## ima LD36653p, Drosophila melanogaster [Q7K4J7]

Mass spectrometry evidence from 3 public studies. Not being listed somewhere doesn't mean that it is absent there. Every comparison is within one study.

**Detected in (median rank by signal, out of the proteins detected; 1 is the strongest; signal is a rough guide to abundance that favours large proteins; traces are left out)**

S2R+ cells	#2600 of 4200 (1 study)
testis	#3900 of 5700 (1 study)

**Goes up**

dissected guts of adult male Drosophila melanogaster | P. entomophila infection (6 h) vs uninfected | 1.6x (n=5)
dissected guts of adult male Drosophila melanogaster | P. entomophila infection (16 h) vs uninfected | 1.8x (n=5)